Proteins in extracellular vesicles pelleted from blood plasma of healthy human adults [1-185 of 740]

Extracellular vesicles were collected from the EDTA plasma of healthy adults by a 10,000 g spin after cells had been removed at low speed. The donors served as age- and sex-matched controls in a study of psychosis. This simple centrifugation method recovers mainly larger vesicles and also carries down soluble plasma proteins and lipoprotein particles. Protein amounts were estimated by spectrum counting.

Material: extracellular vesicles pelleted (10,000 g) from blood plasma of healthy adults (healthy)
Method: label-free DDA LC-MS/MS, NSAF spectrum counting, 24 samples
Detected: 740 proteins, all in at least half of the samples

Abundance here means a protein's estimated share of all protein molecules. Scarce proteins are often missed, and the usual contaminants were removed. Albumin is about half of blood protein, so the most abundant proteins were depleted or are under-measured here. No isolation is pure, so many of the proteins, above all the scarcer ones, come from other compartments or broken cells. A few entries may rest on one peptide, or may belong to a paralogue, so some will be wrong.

IGKC, Immunoglobulin kappa constant; 24000 ppm, known location: secreted and cell membrane
ALB, Albumin; 18000 ppm, known location: secreted
TMSB4X, Thymosin beta-4; 15000 ppm, known location: cytoplasm and cytoskeleton
IGKV4-1, Immunoglobulin kappa variable 4-1; 15000 ppm, known location: secreted and cell membrane
PF4, Platelet factor 4; 13000 ppm, known location: secreted
IGKV3-20, Immunoglobulin kappa variable 3-20; 12000 ppm, known location: secreted and cell membrane
HBB, Hemoglobin subunit beta; 12000 ppm
APOC1, Apolipoprotein C-I; 12000 ppm, known location: secreted
HBA1, Hemoglobin subunit alpha; 12000 ppm
IGLC1, Immunoglobulin lambda constant 1; 10000 ppm, known location: secreted and cell membrane
PPBP, Platelet basic protein; 10000 ppm, known location: secreted
APOA2, Apolipoprotein A-II; 9000 ppm, known location: secreted
TTR, Transthyretin; 8200 ppm, known location: secreted and cytoplasm
IGKV2D-28, Immunoglobulin kappa variable 2D-28; 8200 ppm, known location: secreted and cell membrane
APOA1, Apolipoprotein A-I; 7900 ppm, known location: secreted
IGHG2, Immunoglobulin heavy constant gamma 2; 7800 ppm, known location: secreted and cell membrane
APOC3, Apolipoprotein C-III; 7300 ppm, known location: secreted
IGKJ1, Immunoglobulin kappa joining 1; 7300 ppm, known location: secreted and cell membrane
IGLV3-25, Immunoglobulin lambda variable 3-25; 7200 ppm, known location: secreted and cell membrane
ORM1, Alpha-1-acid glycoprotein 1; 6700 ppm, known location: secreted
GP9, Platelet glycoprotein IX; 6600 ppm, known location: membrane
IGKV1D-33, Immunoglobulin kappa variable 1D-33; 6200 ppm, known location: secreted and cell membrane
P0DOX7, Immunoglobulin kappa light chain; 6200 ppm, known location: secreted and cell membrane
IGKV3-15, Immunoglobulin kappa variable 3-15; 6100 ppm, known location: secreted and cell membrane
APOC2, Apolipoprotein C-II; 5800 ppm, known location: secreted
IGHA1, Immunoglobulin heavy constant alpha 1; 5700 ppm, known location: secreted and cell membrane
IGKV3-11, Immunoglobulin kappa variable 3-11; 5400 ppm, known location: secreted and cell membrane
IGLV3-21, Immunoglobulin lambda variable 3-21; 5300 ppm, known location: secreted and cell membrane
IGLV3-19, Immunoglobulin lambda variable 3-19; 5300 ppm, known location: secreted and cell membrane
IGLC2, Immunoglobulin lambda constant 2; 5300 ppm, known location: secreted and cell membrane
IGHV5-51, Immunoglobulin heavy variable 5-51; 5300 ppm, known location: secreted and cell membrane
IGLV1-51, Immunoglobulin lambda variable 1-51; 5100 ppm, known location: secreted and cell membrane
PFN1, Profilin-1; 5000 ppm, known location: cytoplasm and cytoskeleton
IGHV3-66, Immunoglobulin heavy variable 3-66; 5000 ppm, known location: secreted and cell membrane
SERPINA1, Alpha-1-antitrypsin; 4900 ppm, known location: secreted and endoplasmic reticulum
IGHG4, Immunoglobulin heavy constant gamma 4; 4800 ppm, known location: secreted and cell membrane
IGKV3D-20, Immunoglobulin kappa variable 3D-20; 4800 ppm, known location: secreted and cell membrane
IGHG3, Immunoglobulin heavy constant gamma 3; 4600 ppm, known location: secreted and cell membrane
P0DOX5, Immunoglobulin gamma-1 heavy chain; 4400 ppm, known location: secreted and cell membrane
HP, Haptoglobin; 4400 ppm, known location: secreted
FCER1G, High affinity immunoglobulin epsilon receptor subunit gamma; 4300 ppm, known location: cell membrane
IGKV1D-12, Immunoglobulin kappa variable 1D-12; 4200 ppm, known location: secreted and cell membrane
ORM2, Alpha-1-acid glycoprotein 2; 4100 ppm, known location: secreted
CCL5, C-C motif chemokine 5; 4100 ppm, known location: secreted
HBD, Hemoglobin subunit delta; 3900 ppm
IGKV2D-40, Immunoglobulin kappa variable 2D-40; 3900 ppm, known location: secreted and cell membrane
IGLV3-27, Immunoglobulin lambda variable 3-27; 3900 ppm, known location: secreted and cell membrane
AHSG, Alpha-2-HS-glycoprotein; 3700 ppm, known location: secreted
MYL6, Myosin light polypeptide 6; 3700 ppm
GP1BB, Platelet glycoprotein Ib beta chain; 3700 ppm, known location: membrane
CFL1, Cofilin-1; 3700 ppm, known location: nucleus and cytoplasm
PPIA, Peptidyl-prolyl cis-trans isomerase A; 3700 ppm, known location: cytoplasm and secreted
IGLV1-47, Immunoglobulin lambda variable 1-47; 3500 ppm, known location: secreted and cell membrane
IGKV1-6, Immunoglobulin kappa variable 1-6; 3500 ppm, known location: secreted and cell membrane
RBP4, Retinol-binding protein 4; 3500 ppm, known location: secreted
NRGN, Neurogranin; 3400 ppm
IGHV3-15, Immunoglobulin heavy variable 3-15; 3300 ppm, known location: secreted and cell membrane
FGB, Fibrinogen beta chain; 3300 ppm, known location: secreted
MAPK1IP1L, MAPK-interacting and spindle-stabilizing protein-like; 3200 ppm
JCHAIN, Immunoglobulin J chain; 3200 ppm, known location: secreted
APOD, Apolipoprotein D; 3200 ppm, known location: secreted
TAGLN2, Transgelin-2; 3100 ppm
TF, Serotransferrin; 3100 ppm, known location: secreted
CALM1, Calmodulin-1; 3100 ppm, known location: cytoplasm and cytoskeleton
FGG, Fibrinogen gamma chain; 3000 ppm, known location: secreted
HPX, Hemopexin; 3000 ppm, known location: secreted
IGKV2D-30, Immunoglobulin kappa variable 2D-30; 2900 ppm, known location: secreted and cell membrane
APOH, Beta-2-glycoprotein 1; 2900 ppm, known location: secreted
IGHM, Immunoglobulin heavy constant mu; 2800 ppm, known location: secreted and cell membrane
TPM4, Tropomyosin alpha-4 chain; 2800 ppm, known location: cytoplasm and cytoskeleton
IGHV3-72, Immunoglobulin heavy variable 3-72; 2800 ppm, known location: secreted and cell membrane
A1BG, Alpha-1B-glycoprotein; 2800 ppm, known location: secreted
SH3BGRL3, SH3 domain-binding glutamic acid-rich-like protein 3; 2800 ppm, known location: cytoplasm and cytosol
DEFA1, Neutrophil defensin 1; 2700 ppm, known location: secreted
SNCA, Alpha-synuclein; 2700 ppm, known location: cytoplasm and membrane
IGKV1-9, Immunoglobulin kappa variable 1-9; 2700 ppm, known location: secreted and cell membrane
YWHAZ, 14-3-3 protein zeta/delta; 2600 ppm, known location: cytoplasm and melanosome
RAP1B, Ras-related protein Rap-1b; 2600 ppm, known location: cell membrane and cytoplasm
IGKV1-5, Immunoglobulin kappa variable 1-5; 2500 ppm, known location: secreted and cell membrane
CDC42, Cell division control protein 42 homolog; 2500 ppm, known location: cell membrane and cytoplasm
IGLV2-14, Immunoglobulin lambda variable 2-14; 2500 ppm, known location: secreted and cell membrane
IGHV4-39, Immunoglobulin heavy variable 4-39; 2400 ppm, known location: secreted and cell membrane
GC, Vitamin D-binding protein; 2400 ppm, known location: secreted
S100A9, Protein S100-A9; 2400 ppm, known location: secreted and cytoplasm
FGA, Fibrinogen alpha chain; 2400 ppm, known location: secreted
CD59, CD59 glycoprotein; 2400 ppm, known location: cell membrane and secreted
MTPN, Myotrophin; 2400 ppm, known location: cytoplasm and nucleus
CD9, CD9 antigen; 2400 ppm, known location: cell membrane and membrane
ACTB, Actin, cytoplasmic 1; 2400 ppm, known location: cytoplasm and cytoskeleton
IGHV3-7, Immunoglobulin heavy variable 3-7; 2400 ppm, known location: secreted and cell membrane
FCN3, Ficolin-3; 2300 ppm, known location: secreted
IGHV3-13, Immunoglobulin heavy variable 3-13; 2200 ppm, known location: secreted and cell membrane
SAA4, Serum amyloid A-4 protein; 2200 ppm, known location: secreted
GYPC, Glycophorin-C; 2200 ppm, known location: cell membrane
VTN, Vitronectin; 2200 ppm, known location: secreted and extracellular space
C1QC, Complement C1q subcomponent subunit C; 2200 ppm, known location: secreted and cell surface
S100A6, Protein S100-A6; 2200 ppm, known location: nucleus and cytoplasm
IGKV1-16, Immunoglobulin kappa variable 1-16; 2100 ppm, known location: secreted and cell membrane
STOM, Stomatin; 2100 ppm, known location: cell membrane and cytoplasm
IGHV3-30, Immunoglobulin heavy variable 3-30; 2100 ppm, known location: secreted and cell membrane
HPR, Haptoglobin-related protein; 2100 ppm, known location: secreted
SERPINA3, Alpha-1-antichymotrypsin; 2100 ppm, known location: secreted
GAPDH, Glyceraldehyde-3-phosphate dehydrogenase; 2100 ppm, known location: cytoplasm and cytosol
SERPING1, Plasma protease C1 inhibitor; 2000 ppm, known location: secreted
ARL6IP5, PRA1 family protein 3; 2000 ppm, known location: endoplasmic reticulum and cell membrane
COTL1, Coactosin-like protein; 2000 ppm, known location: cytoplasm and cytoskeleton
IGLV8-61, Immunoglobulin lambda variable 8-61; 2000 ppm, known location: secreted and cell membrane
TUBB1, Tubulin beta-1 chain; 2000 ppm, known location: cytoplasm and cytoskeleton
APOE, Apolipoprotein E; 1900 ppm, known location: secreted and extracellular space
TUBB, Tubulin beta chain; 1900 ppm, known location: cytoplasm and cytoskeleton
AZGP1, Zinc-alpha-2-glycoprotein; 1900 ppm, known location: secreted
RAC2, Ras-related C3 botulinum toxin substrate 2; 1900 ppm, known location: cytoplasm
PRDX6, Peroxiredoxin-6; 1900 ppm, known location: cytoplasm and lysosome
TMSB10, Thymosin beta-10; 1900 ppm, known location: cytoplasm and cytoskeleton
IGHV3-49, Immunoglobulin heavy variable 3-49; 1900 ppm, known location: secreted and cell membrane
APOA4, Apolipoprotein A-IV; 1800 ppm, known location: secreted
B2M, Beta-2-microglobulin; 1800 ppm, known location: secreted and cell surface
C4BPA, C4b-binding protein alpha chain; 1800 ppm, known location: secreted
S100A8, Protein S100-A8; 1800 ppm, known location: secreted and cytoplasm
PON1, Serum paraoxonase/arylesterase 1; 1800 ppm, known location: secreted and extracellular space
CLU, Clusterin; 1800 ppm, known location: secreted and cytoplasm
HSPB1, Heat shock protein beta-1; 1800 ppm, known location: cytoplasm and nucleus
GNG5, Guanine nucleotide-binding protein G(I)/G(S)/G(O) subunit gamma-5; 1800 ppm, known location: cell membrane
TPM3, Tropomyosin alpha-3 chain; 1800 ppm, known location: cytoplasm and cytoskeleton
PRDX2, Peroxiredoxin-2; 1800 ppm, known location: cytoplasm
ZYX, Zyxin; 1800 ppm, known location: cytoplasm and cytoskeleton
IGHV1-18, Immunoglobulin heavy variable 1-18; 1800 ppm, known location: secreted and cell membrane
ACTG1, Actin, cytoplasmic 2; 1800 ppm, known location: cytoplasm and cytoskeleton
YWHAG, 14-3-3 protein gamma; 1700 ppm, known location: cytoplasm and cytosol
C1QB, Complement C1q subcomponent subunit B; 1700 ppm, known location: secreted and cell surface
SERPINC1, Antithrombin-III; 1700 ppm, known location: secreted and extracellular space
IGHV3-64D, Immunoglobulin heavy variable 3-64D; 1700 ppm, known location: secreted and cell membrane
LGALSL, Galectin-related protein; 1700 ppm
HRG, Histidine-rich glycoprotein; 1700 ppm, known location: secreted
MYL12B, Myosin regulatory light chain 12B; 1700 ppm
AMBP, Protein AMBP; 1700 ppm, known location: secreted and endoplasmic reticulum
CLIC1, Chloride intracellular channel protein 1; 1700 ppm, known location: nucleus and cytoplasm
GSTP1, Glutathione S-transferase P; 1700 ppm, known location: cytoplasm and mitochondrion
CA1, Carbonic anhydrase 1; 1700 ppm, known location: cytoplasm
GNG11, Guanine nucleotide-binding protein G(I)/G(S)/G(O) subunit gamma-11; 1600 ppm, known location: cell membrane
APCS, Serum amyloid P-component; 1600 ppm, known location: secreted
PARVB, Beta-parvin; 1600 ppm, known location: cell junction and focal adhesion
YWHAE, 14-3-3 protein epsilon; 1600 ppm, known location: nucleus and cytoplasm
LIMS1, LIM and senescent cell antigen-like-containing domain protein 1; 1600 ppm, known location: cell junction and focal adhesion
SERPINF2, Alpha-2-antiplasmin; 1600 ppm, known location: secreted
AGT, Angiotensinogen; 1600 ppm, known location: secreted
SPARC, SPARC; 1600 ppm, known location: secreted and extracellular space
ABRACL, Costars family protein ABRACL; 1600 ppm
MYL9, Myosin regulatory light polypeptide 9; 1600 ppm, known location: cytoplasm and cytoskeleton
LDHB, L-lactate dehydrogenase B chain; 1600 ppm, known location: cytoplasm and mitochondrion
IGLV3-9, Immunoglobulin lambda variable 3-9; 1600 ppm, known location: secreted and cell membrane
RSU1, Ras suppressor protein 1; 1600 ppm
VASP, Vasodilator-stimulated phosphoprotein; 1600 ppm, known location: cytoplasm and cytoskeleton
ITGA2B, Integrin alpha-IIb; 1500 ppm, known location: membrane
PARK7, Parkinson disease protein 7; 1500 ppm, known location: cell membrane and cytoplasm
GP1BA, Platelet glycoprotein Ib alpha chain; 1500 ppm, known location: membrane
SUMO3, Small ubiquitin-related modifier 3; 1500 ppm, known location: cytoplasm and nucleus
PLEK, Pleckstrin; 1500 ppm
PDLIM1, PDZ and LIM domain protein 1; 1500 ppm, known location: cytoplasm and cytoskeleton
GNB1, Guanine nucleotide-binding protein G(I)/G(S)/G(T) subunit beta-1; 1500 ppm
GSTO1, Glutathione S-transferase omega-1; 1500 ppm, known location: cytoplasm and cytosol
YWHAB, 14-3-3 protein beta/alpha; 1500 ppm, known location: cytoplasm and melanosome
TPI1, Triosephosphate isomerase; 1500 ppm, known location: cytoplasm
TUBA4A, Tubulin alpha-4A chain; 1500 ppm, known location: cytoplasm and cytoskeleton
CD5L, CD5 antigen-like; 1500 ppm, known location: secreted and cytoplasm
SLC4A1, Band 3 anion transport protein; 1500 ppm, known location: cell membrane and basolateral cell membrane
ITGB3, Integrin beta-3; 1500 ppm, known location: cell membrane and cell projection
IGHV3-9, Immunoglobulin heavy variable 3-9; 1400 ppm, known location: secreted and cell membrane
CA2, Carbonic anhydrase 2; 1400 ppm, known location: cytoplasm and cell membrane
CAVIN2, Caveolae-associated protein 2; 1400 ppm, known location: cytoplasm and cytosol
LRG1, Leucine-rich alpha-2-glycoprotein; 1400 ppm, known location: secreted
CAPZB, F-actin-capping protein subunit beta; 1400 ppm, known location: cytoplasm and cytoskeleton
YWHAH, 14-3-3 protein eta; 1400 ppm
IGHV3-23, Immunoglobulin heavy variable 3-23; 1400 ppm, known location: secreted and cell membrane
FKBP1A, Peptidyl-prolyl cis-trans isomerase FKBP1A; 1400 ppm, known location: cytoplasm and cytosol
ALDOA, Fructose-bisphosphate aldolase A; 1400 ppm, known location: cytoplasm and myofibril
RAB27B, Ras-related protein Rab-27B; 1400 ppm, known location: membrane and late endosome
ILK, Scaffold protein ILK; 1400 ppm, known location: cell junction and focal adhesion
F2, Prothrombin; 1400 ppm, known location: secreted and extracellular space
CD36, Platelet glycoprotein 4; 1400 ppm, known location: cell membrane and membrane raft
RHOA, Transforming protein RhoA; 1400 ppm, known location: cell membrane and cytoplasm
CAP1, Adenylyl cyclase-associated protein 1; 1400 ppm, known location: cell membrane
ARHGDIB, Rho GDP-dissociation inhibitor 2; 1400 ppm, known location: cytoplasm and cytosol
APOC4, Apolipoprotein C-IV; 1300 ppm, known location: secreted
ARF3, ADP-ribosylation factor 3; 1300 ppm, known location: Golgi and cytoplasm

Values are each protein's percentage share of the total signal, not absolute amounts. Immunoglobulin chains, albumin, apolipoproteins, haptoglobin and alpha-1-acid glycoproteins rank high, which suggests much of the signal comes from plasma proteins co-isolated with the vesicles, so the pellet is not a pure vesicle preparation. Platelet proteins such as platelet factor 4, platelet basic protein, CCL5 and glycoproteins IX and Ib beta may reflect platelet-derived vesicles or residual platelets. Hemoglobin subunits suggest a contribution from red cells or hemolysis.